Homo sapiens SDK1, Protein sidekick-1

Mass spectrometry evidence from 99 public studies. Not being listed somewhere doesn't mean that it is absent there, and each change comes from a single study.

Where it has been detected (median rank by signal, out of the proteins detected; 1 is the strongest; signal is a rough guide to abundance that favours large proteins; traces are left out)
- urine; no. 700 of 1700 (8 studies, middle half 590 to 1000)
- temporal artery; no. 1400 of 4200 (1 study)
- occipital artery; no. 1400 of 4200 (1 study)
- brain; no. 2100 of 6300 (1 study)
- induced neurons; no. 2200 of 6700 (4 studies, 590 to 4000)
- COR-L24 cells; no. 2600 of 8500 (1 study)
- iPSC-derived astrocytes; no. 2600 of 6900 (3 studies, 1500 to 4200)
- iPSC-derived astrocytes (Homo sapiens with JC polyomavirus); no. 2900 of 7600 (1 study)
- TT cells; no. 3200 of 8100 (1 study)
- thoracic aorta; no. 3000 of 6800 (1 study)
- pancreatic islets; no. 3200 of 6900 (1 study)
- synovial membrane; no. 3200 of 7000 (1 study)
- granulosa cells; no. 2900 of 5700 (1 study)
- brain organoids (Homo sapiens with Oropouche virus); no. 3000 of 5200 (1 study)
- Ewing sarcoma cells; no. 3700 of 7300 (1 study)
- pancreatic neuroendocrine neoplasm; no. 3600 of 7000 (1 study)
- midbrain organoids; no. 3600 of 6300 (1 study)
- NCI-H660 cells; no. 4700 of 9500 (1 study)
- skin; no. 3600 of 5400 (1 study)
- SW480 cells; no. 4300 of 7500 (2 studies, 2600 to 6000)
- glioma stem cells; no. 4200 of 7000 (1 study)
- kidney; no. 4000 of 6400 (1 study)
- HEK293 cells; no. 4500 of 7700 (7 studies, 2900 to 6900)
- cerebral organoids; no. 4400 of 7500 (3 studies, 4100 to 4500)
- KCNR cells; no. 5000 of 8700 (1 study)
- iPSC-derived neurons; no. 4800 of 8100 (3 studies, 3400 to 5000)
- MAST109 cells; no. 5200 of 8700 (1 study)
- choroid plexus organoids; no. 4400 of 6300 (1 study)
- urothelial cells; no. 4900 of 7500 (1 study)
- MCF-7 cells; no. 4900 of 7500 (2 studies, 4800 to 5000)
- urothelial cells (Homo sapiens with BK polyomavirus); no. 4900 of 7500 (1 study)
- breast; no. 4900 of 7300 (1 study)
- iPSC-derived dopaminergic neurons; no. 5400 of 8800 (1 study)
- embryoid bodies; no. 5500 of 8900 (1 study)
- PANC-1 cells; no. 5400 of 8200 (2 studies, 5100 to 5600)
- Flp-In T-REx 293 cells; no. 5500 of 8300 (1 study)
- head and neck squamous cell carcinoma tumor; no. 5700 of 9200 (1 study)
- renal proximal tubular epithelial cells; no. 5200 of 7500 (1 study)
- renal proximal tubular epithelial cells (Homo sapiens with BK polyomavirus); no. 5200 of 7500 (1 study)
- iPSC-derived neural cells; no. 5500 of 8300 (1 study)
- T-REx-293 cells; no. 5800 of 8900 (1 study)
- iPSC-derived cardiomyocytes; no. 6900 of 11000 (1 study)
- SH-SY5Y cells; no. 6300 of 9400 (3 studies, 5000 to 6500)

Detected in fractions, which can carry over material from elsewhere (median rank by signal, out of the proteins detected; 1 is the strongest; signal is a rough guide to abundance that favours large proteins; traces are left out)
- T128 cells, cell surface; no. 340 of 2800 (1 study)
- REH cells, cell surface; no. 350 of 2300 (1 study)
- iPSC-derived astrocytes, extracellular vesicles; no. 770 of 3600 (1 study)
- PANC-1 cells, extracellular vesicles; no. 700 of 2500 (1 study)
- SH-SY5Y cells, mitochondria; no. 790 of 3000 (1 study)
- iPSC-derived astrocytes, extracellular vesicles (Homo sapiens with JC polyomavirus); no. 880 of 3600 (1 study)

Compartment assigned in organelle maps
- plasma membrane; U2OS cells, HEK293 cells, THP-1 cells

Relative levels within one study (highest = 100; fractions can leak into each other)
- MCF7 cells 100, HCC1187 cells 90, BT-549 cells 44, HCC1569 cells 40, down to SK-BR-3 cells 34
- MDA-MB-157 cells 100, MCF7 cells 99, SUM149PT cells 33, CAL-51 cells 33, down to T47D cells 22
- REH cells cell surface 100, RS4;11 cells cell surface 2
- 697 cells 100, REH cells 88, P30-OHKUBO cells 69, COG-LL-355h cells 62, down to KARPAS-45 cells 9
- COR-L24 cells 100, TT cells 68

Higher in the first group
- SARS-CoV-2 infection vs mock — primary human brain astrocytes cultured from healthy cortical tissue — 1.3x (n=3)
- HIV-1 and SARS-CoV-2 co-infection vs mock — primary human brain astrocytes cultured from healthy cortical tissue — 1.8x (n=3)
- cortical organoids (IDMA medium) vs undifferentiated iPSCs — 10-week cortical organoids differentiated from human induced pluripotent stem cells vs human induced pluripotent stem cells (UCLiOO017-A-1 line) — quantified only in IDMA organoid (n=3)
- cortical organoids (BrainPhys medium) vs undifferentiated iPSCs — 10-week cortical organoids differentiated from human induced pluripotent stem cells vs human induced pluripotent stem cells (UCLiOO017-A-1 line) — quantified only in BrainPhys organoid (n=3)
- rosiglitazone vs solvent control — adipocytes differentiated in culture from stromal vascular fraction cells of human subcutaneous adipose tissue — 1.9x (n=7)
- embryoid body differentiation vs undifferentiated stem cells — embryoid bodies differentiated from human H9 embryonic stem cells vs human H9 embryonic stem cells — 1.8x (n=3)
- embryoid body differentiation vs undifferentiated stem cells — embryoid bodies differentiated from human HS980 embryonic stem cells vs human HS980 embryonic stem cells — 2.2x (n=3)
- YRDC knockdown vs control knockdown, both in high threonine medium — human GSC456 glioblastoma stem cells — 1.7x (n=4)
- gefitinib-resistant HCC827/GR vs parental HCC827 — human HCC827 lung adenocarcinoma cells — quantified only in GR resistant (n=3)
- Ngn2-induced neurons (18 days) vs hiPSCs — human hiPSC-derived Ngn2-induced neurons vs human hiPSCs — 150x (n=2)
- day 2 vs day 0 of neuronal differentiation — H9 human embryonic stem cells differentiating into induced neurons by NGN2 induction — 1.7x (n=2)
- day 4 vs day 0 of neuronal differentiation — H9 human embryonic stem cells differentiating into induced neurons by NGN2 induction — 2.2x (n=2)
- day 6 vs day 0 of neuronal differentiation — H9 human embryonic stem cells differentiating into induced neurons by NGN2 induction — 7.2x (n=2)
- day 8 vs day 0 of neuronal differentiation — H9 human embryonic stem cells differentiating into induced neurons by NGN2 induction — 13x (n=2); this study has 2 more such comparisons
- day 7 of neuronal induction vs undifferentiated iPSCs — human iPSC-derived cells carrying doxycycline-inducible NGN2, cultured feeder-free — quantified only in Day 7 neurons (n=3)
- day 14 of neuronal induction vs undifferentiated iPSCs — human iPSC-derived cells carrying doxycycline-inducible NGN2, cultured feeder-free — quantified only in Day 14 neurons (n=3)
- day 17 of differentiation vs day 0 — human induced pluripotent stem cells differentiated into keratinocytes in culture — 1.5x (n=5)
- passage 0 vs day 17 of differentiation — human induced pluripotent stem cells differentiated into keratinocytes in culture — 1.6x (n=5)
- day 7 of neuronal differentiation vs undifferentiated iPSCs — human KOLF2.1J iPSCs differentiated into neurons in culture — 5.7x (n=5)
- day 10 of neuronal differentiation vs undifferentiated iPSCs — human KOLF2.1J iPSCs differentiated into neurons in culture — 4.5x (n=5)
- day 14 of neuronal differentiation vs undifferentiated iPSCs — human KOLF2.1J iPSCs differentiated into neurons in culture — 4.3x (n=5)
- day 21 of neuronal differentiation vs undifferentiated iPSCs — human KOLF2.1J iPSCs differentiated into neurons in culture — 3.6x (n=5)
- day 28 of neuronal differentiation vs undifferentiated iPSCs — human KOLF2.1J iPSCs differentiated into neurons in culture — 2.4x (n=5)
- day 5 vs day 0 of doxycycline-induced NGN3 differentiation — human NGN3-inducible iPSC-derived neurons (NGN3m line) differentiated in culture — quantified only in Day 5 (n=3)
- day 5 vs day 3 of doxycycline-induced NGN3 differentiation — human NGN3-inducible iPSC-derived neurons (NGN3m line) differentiated in culture — quantified only in Day 5 (n=3)
- day 9 of differentiation vs day 0 iPSCs — human Ff-I01 iPSCs differentiated into hepatocyte-like cells in 2D culture — 2.6x (n=3)
- day 11 of differentiation vs day 0 iPSCs — human Ff-I01 iPSCs differentiated into hepatocyte-like cells in 2D culture — 2.3x (n=3)
- day 15 of differentiation vs day 0, wild type — human LUHMES cells differentiated towards neurons in culture — quantified only in WT day 15 (n=3)
- squamous cell carcinoma vs adenocarcinoma — early-stage non-small cell lung cancer tumours — 1.3x (n=32)
- A-83-01 vs no inhibitor, both with TGFb — human LX2 hepatic stellate cells — 1.6x (n=3)
- co-culture with neural progenitor cells vs spheroids alone — human MCF-7 breast cancer cells FACS-sorted from 3D spheroids — 1.7x (n=4)
- long-term estrogen-deprived (LTED) cells in their own estrogen-free medium vs parental cells in normal medium — human MCF7 breast cancer cells — 3.4x (n=3)
- RMC-7977 (168 h) vs DMSO — human PANC-1 pancreatic cancer cells — 2x (n=3)
- retinoic acid then retinoic acid plus TPA in 10% FBS for 6 days vs undifferentiated — human SH-SY5Y neuroblastoma cells — 3.2x (n=3)
- temozolomide for 3 days vs untreated — human U251 glioblastoma cells under continuous temozolomide treatment — 1.5x (n=5)
- 1 nM R1881 for 14 h vs DMSO — human VCaP prostate cancer cells after 2 days in hormone-deprived medium — 2.9x (n=3)
- 1 nM R1881 for 28 h vs DMSO — human VCaP prostate cancer cells after 2 days in hormone-deprived medium — 5.2x (n=3)

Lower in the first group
- COVID-19 patients vs healthy controls — high-abundance-protein-depleted serum from adult humans — 1.5x (n=7)
- prototypic OROV BeAn infection vs mock — brain organoids derived from human induced pluripotent stem cells — 1.9x (n=3)
- triple-negative breast tumor vs matched adjacent non-tumor tissue — surgically resected breast tissue from patients with triple-negative breast cancer — 3.5x (n=9)
- alpha variant SARS-CoV-2 (7 days) vs not infected — human Calu-3 lung adenocarcinoma cells — 1.3x (n=3)
- invasive carcinoma vs FOXJ1-negative epithelium — laser-microdissected epithelial cells from human fallopian tube lesions and high-grade serous carcinoma — 1.6x (n=6)
- KRAS G12D vs wild-type KRAS expression — human HEK293 Flp-In T-REx cells with tetracycline-induced KRAS-APEX2 fusion — 2.3x (n=3)
- hypoxia (1% O2, 1 week) vs normoxia (21% O2) — human HEK293 wild-type cells — 5.5x (n=3)
- HSV-1 (MOI 1, 5 days) vs mock infection — human iPSC-derived (KOLF2.1J) neurons differentiated for 21 days — 1.6x (n=3)
- TGF-β1 vs untreated — human LX-2 hepatic stellate cell line lysates — 1.6x (n=6)
- TGF-β1 vs untreated — conditioned medium of human LX-2 hepatic stellate cell line — 1.6x (n=4)
- tamoxifen-resistant (TAMR) cells with 4-hydroxytamoxifen vs parental cells in normal medium — human MCF7 breast cancer cells — quantified only in parental (n=3)
- SW620 vs SW480 cells — human SW620 colorectal adenocarcinoma cells vs human SW480 colorectal adenocarcinoma cells — 3.3x (n=3)
- recipients 4 weeks after transplantation vs donors before transplantation — urine of people in living kidney transplantation — 1.8x (n=23)
- reconditioning with whole blood vs decellularized — tissue-engineered human veins — 1.5x (n=15)

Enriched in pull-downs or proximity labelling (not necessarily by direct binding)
- biotinylated glycoproteins vs non-biotinylated background, parental cells — cell surface of human 293T cells — 250x (n=4)
- biotinylated glycoproteins vs non-biotinylated background, TECPR2 mutant cells — cell surface of human 293T cells — 360x (n=4)
- miniTurbo-CSNK1G1 (30 min biotin) vs miniTurbo-V5 alone (60 min biotin) — streptavidin pull-downs from human HEK293T cells — quantified only in CK1γ1 bait (n=3)
- miniTurbo-CSNK1G3 (30 min biotin) vs miniTurbo-V5 alone (60 min biotin) — streptavidin pull-downs from human HEK293T cells — quantified only in CK1γ3 bait (n=3)
- PRICKLE3 miniTurboID vs miniTurboID alone — streptavidin pull-downs of biotinylated proteins from human HEK293 T-REx cells expressing miniTurboID-V5 — 6.6x (n=5)

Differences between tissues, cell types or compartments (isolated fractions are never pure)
- islets vs exocrine tissue, non-pregnant — Homo sapiens — 2.7x higher (n=6)
- small extracellular vesicles vs cell lysate — human SW480 colorectal cancer cells — quantified only in SW480 sEV (n=3)

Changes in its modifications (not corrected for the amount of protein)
- S2097 phosphorylation (Q7Z5N4): long-term estrogen-deprived (LTED) cells in their own estrogen-free medium vs parental cells in normal medium — human MCF7 breast cancer cells — 7.8x higher (n=3)
- S2113 phosphorylation (Q7Z5N4): 8 days vs 0 min of differentiation — human pluripotent stem cells differentiating into cerebral organoids — 4.7x higher (n=4)
- S2115 phosphorylation (Q7Z5N4): 10% serum (10 min) vs untreated — human HepG2 cells — 2.8x higher (n=4)